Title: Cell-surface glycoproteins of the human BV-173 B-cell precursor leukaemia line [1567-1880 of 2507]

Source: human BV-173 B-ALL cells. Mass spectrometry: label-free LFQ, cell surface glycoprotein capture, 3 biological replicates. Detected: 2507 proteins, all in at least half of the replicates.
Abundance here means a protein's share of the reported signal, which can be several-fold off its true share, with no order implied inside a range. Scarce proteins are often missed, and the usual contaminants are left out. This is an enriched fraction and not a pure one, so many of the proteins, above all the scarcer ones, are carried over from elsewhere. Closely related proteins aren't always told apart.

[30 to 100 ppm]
  ABCB7 [O75027]
  ABCF3 [Q9NUQ8]
  ACOT7 [O00154]
  ACSS1 [Q9NUB1]
  ACTL6A [O96019]
  ALDH5A1 [P51649]
  ALG1 [Q9BT22]
  AP1M1 [Q9BXS5]
  AP3M1 [Q9Y2T2]
  APRT [P07741]
  ARAF [P10398]
  ARL1 [P40616]
  ARPC4 [P59998]
  ATP6AP1 [Q15904]
  ATP6V0D1 [P61421]
  ATP6V1C1 [P21283]
  ATRN [O75882]
  BOP1 [Q14137]
  BRD4 [O60885]
  BYSL [Q13895]
  CAMK2D [Q13557]
  CDK2 [P24941]
  CLEC2D [Q9UHP7]
  COPZ1 [P61923]
  CPD [O75976]
  CPSF4 [O95639]
  CSK [P41240]
  CTDP1 [Q9Y5B0]
  CTR9 [Q6PD62]
  DAGLB [Q8NCG7]
  DCK [P27707]
  DDX28 [Q9NUL7]
  DDX42 [Q86XP3]
  DDX51 [Q8N8A6]
  DHX37 [Q8IY37]
  EIF2B3 [Q9NR50]
  ELMO1 [Q92556]
  ETF1 [P62495]
  ETFB [P38117]
  FAM234B [A2RU67]
  FAM98B [Q52LJ0]
  FBXO6 [Q9NRD1]
  FLT4 [P35916]
  FMNL1 [O95466]
  FMNL2 [Q96PY5]
  FYTTD1 [Q96QD9]
  GAS7 [O60861]
  GEMIN4 [P57678]
  GNA13 [Q14344]
  GNA15 [P30679]
  GTF3C3 [Q9Y5Q9]
  GTF3C5 [Q9Y5Q8]
  HABP2 [Q14520]
  HAT1 [O14929]
  HK1 [P19367]
  HLA-DQB1 [P01920]
  HSPA4 [P34932]
  IKBIP [Q70UQ0]
  INF2 [Q27J81]
  KNTC1 [P50748]
  MAGOHB/MAGOH [Q96A72]
  MAP4 [P27816]
  MAP4K4 [O95819]
  MARCKSL1 [P49006]
  MIA3 [Q5JRA6]
  MICOS13 [Q5XKP0]
  MLH1 [P40692]
  MRC1 [P22897]
  MRPL2 [Q5T653]
  MRPL23 [Q16540]
  MRPL27 [Q9P0M9]
  MRPL38 [Q96DV4]
  MRPL39 [Q9NYK5]
  MRPL45 [Q9BRJ2]
  MRPS17 [Q9Y2R5]
  MRPS18B [Q9Y676]
  MRPS24 [Q96EL2]
  MRPS25 [P82663]
  MRPS34 [P82930]
  MT-ATP6 [P00846]
  MTREX [P42285]
  NAA10 [P41227]
  NARS2 [Q96I59]
  NECTIN1 [Q15223]
  NOP14 [P78316]
  NOP53 [Q9NZM5]
  NQO1 [P15559]
  OSGEP [Q9NPF4]
  P2RY11 [Q96G91]
  PAG1 [Q9NWQ8]
  PHIP [Q8WWQ0]
  PIGS [Q96S52]
  PLAA [Q9Y263]
  PPIG [Q13427]
  PRPF38A [Q8NAV1]
  PRPF38B [Q5VTL8]
  PSMA4 [P25789]
  PSMA6 [P60900]
  PSMD10 [O75832]
  PSMD4 [P55036]
  PSPC1 [Q8WXF1]
  PTK2B [Q14289]
  PUM1 [Q14671]
  PYGB [P11216]
  RAB18 [Q9NP72]
  RAB27A [P51159]
  RAB3GAP1 [Q15042]
  RARS2 [Q5T160]
  RBM22 [Q9NW64]
  RBMX/RBMXL1 [P38159]
  RCSD1 [Q6JBY9]
  RER1 [O15258]
  RNH1 [P13489]
  RNPS1 [Q15287]
  RPS29 [P62273]
  RTRAF [Q9Y224]
  SAMHD1 [Q9Y3Z3]
  SEC11A [P67812]
  SKIC3 [Q6PGP7]
  SKP1 [P63208]
  SLC25A32 [Q9H2D1]
  SLC29A2 [Q14542]
  SMARCAD1 [Q9H4L7]
  SPPL2B [Q8TCT7]
  SPTLC2 [O15270]
  SRP9 [P49458]
  STAT5A [P42229]
  STRAP [Q9Y3F4]
  SUGT1 [Q9Y2Z0]
  SUN1 [O94901]
  SUPT6H [Q7KZ85]
  SUZ12 [Q15022]
  TBL3 [Q12788]
  TFIP11 [Q9UBB9]
  TM7SF3 [Q9NS93]
  TM9SF4 [Q92544]
  TMX4 [Q9H1E5]
  TRABD [Q9H4I3]
  TRIM72 [Q6ZMU5]
  UBE3A [Q05086]
  UCHL5 [Q9Y5K5]
  USP11 [P51784]
  UTRN [P46939]
  VCPIP1 [Q96JH7]
  VWA8 [A3KMH1]
  WDHD1 [O75717]
  WDR36 [Q8NI36]
  ZAP70 [P43403]
  ZDHHC5 [Q9C0B5]
  ZNF207 [O43670]
  ZNF24 [P17028]
  ZNF384 [Q8TF68]

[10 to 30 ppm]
  ABCB10 [Q9NRK6]
  ABHD12 [Q8N2K0]
  ACADM [P11310]
  ACSL5 [Q9ULC5]
  ACTR3 [P61158]
  ADAM9 [Q13443]
  ADPGK [Q9BRR6]
  ADSL [P30566]
  AFG2A [Q8NB90]
  AGPAT5 [Q9NUQ2]
  AKAP8 [O43823]
  ALDH9A1 [P49189]
  ALG3 [Q92685]
  AP1G1 [O43747]
  APOBEC3C [Q9NRW3]
  ARG1 [P05089]
  ARHGAP1 [Q07960]
  ARHGEF6 [Q15052]
  ARL6IP4 [Q66PJ3]
  ARL8B [Q9NVJ2]
  ASMTL [O95671]
  BLMH [Q13867]
  BMS1 [Q14692]
  C1orf159 [Q96HA4]
  CAPZA2 [P47755]
  CARM1 [Q86X55]
  CBX5 [P45973]
  CCM2 [Q9BSQ5]
  CD300A [Q9UGN4]
  CDK5 [Q00535]
  CDK9 [P50750]
  CHD3 [Q12873]
  CHD7 [Q9P2D1]
  CMSS1 [Q9BQ75]
  COPS7B [Q9H9Q2]
  CORO1C [Q9ULV4]
  CPSF3 [Q9UKF6]
  DCAF1 [Q9Y4B6]
  DNAJB6 [O75190]
  ELOB [Q15370]
  EMD [P50402]
  ERLEC1 [Q96DZ1]
  EXOC2 [Q96KP1]
  FAM162A [Q96A26]
  FIP1L1 [Q6UN15]
  FZD1 [Q9UP38]
  GAK [O14976]
  GDI2 [P50395]
  GGCT [O75223]
  GPATCH8 [Q9UKJ3]
  GPX7 [Q96SL4]
  GRK6 [P43250]
  GRWD1 [Q9BQ67]
  GSDMA [Q96QA5]
  GSPT1 [P15170]
  GTF3C4 [Q9UKN8]
  HACD2 [Q6Y1H2]
  HCLS1 [P14317]
  HDLBP [Q00341]
  HEXA [P06865]
  HPRT1 [P00492]
  HSDL1 [Q3SXM5]
  HSPA13 [P48723]
  IL10RB [Q08334]
  IL21R [Q9HBE5]
  IL6ST [P40189]
  ILK [Q13418]
  ILVBL [A1L0T0]
  ITGB7 [P26010]
  LACTB [P83111]
  LDLR [P01130]
  LYPLA1 [O75608]
  MAN1A2 [O60476]
  MARK3 [P27448]
  MCU [Q8NE86]
  MDC1 [Q14676]
  MMTAG2 [Q9BU76]
  MRPL47 [Q9HD33]
  MTPAP [Q9NVV4]
  MTX2 [O75431]
  MYCBP2 [O75592]
  NAPA [P54920]
  NBAS [A2RRP1]
  NDRG1 [Q92597]
  NOM1 [Q5C9Z4]
  NUP153 [P49790]
  OAS2 [P29728]
  OSBP [P22059]
  PATL1 [Q86TB9]
  PCMTD1 [Q96MG8]
  PGRMC2 [O15173]
  PHF5A [Q7RTV0]
  PITRM1 [Q5JRX3]
  PLOD3 [O60568]
  PLPBP [O94903]
  PLRG1 [O43660]
  POGLUT1 [Q8NBL1]
  POLDIP2 [Q9Y2S7]
  POLR1E [Q9GZS1]
  PPP1R12A [O14974]
  PPP1R18 [Q6NYC8]
  PPP6R3 [Q5H9R7]
  PRDX5 [P30044]
  PRORP [O15091]
  PRPF4 [O43172]
  PSMA7 [O14818]
  PSMB8 [P28062]
  PTPMT1 [Q8WUK0]
  PTPN7 [P35236]
  PTPRB [P23467]
  QRICH1 [Q2TAL8]
  RAB35 [Q15286]
  RASGRP2 [Q7LDG7]
  RAVER1 [Q8IY67]
  RBBP6 [Q7Z6E9]
  RBM17 [Q96I25]
  RIC8A [Q9NPQ8]
  RO60 [P10155]
  RPF2 [Q9H7B2]
  RRP8 [O43159]
  SARS1 [P49591]
  SCFD1 [Q8WVM8]
  SCPEP1 [Q9HB40]
  SDF4 [Q9BRK5]
  SEC22B [O75396]
  SEC23B [Q15437]
  SEC62 [Q99442]
  SEMA4B [Q9NPR2]
  SLAMF6 [Q96DU3]
  SLC16A2 [P36021]
  SLC23A2 [Q9UGH3]
  SLC25A4 [P12235]
  SLC25A40 [Q8TBP6]
  SLC30A7 [Q8NEW0]
  SLC35B2 [Q8TB61]
  SLC9A7 [Q96T83]
  SNRNP40 [Q96DI7]
  SRGAP2 [O75044]
  ST13/ST13P4/ST13P5 [P50502]
  STK38 [Q15208]
  STXBP3 [O00186]
  SUCLG1 [P53597]
  SUGP2 [Q8IX01]
  SUMF2 [Q8NBJ7]
  SUSD3 [Q96L08]
  SYPL1 [Q16563]
  TBXAS1 [P24557]
  TIMM21 [Q9BVV7]
  TMED5 [Q9Y3A6]
  TRMT1L [Q7Z2T5]
  TRRAP [Q9Y4A5]
  TUBB4A [P04350]
  TXNDC12 [O95881]
  UGT3A2 [Q3SY77]
  VAC14 [Q08AM6]
  VPS51 [Q9UID3]
  WASHC5 [Q12768]
  WDFY4 [Q6ZS81]
  WDR43 [Q15061]
  YWHAH [Q04917]
  ZC3H4 [Q9UPT8]
  ZNF281 [Q9Y2X9]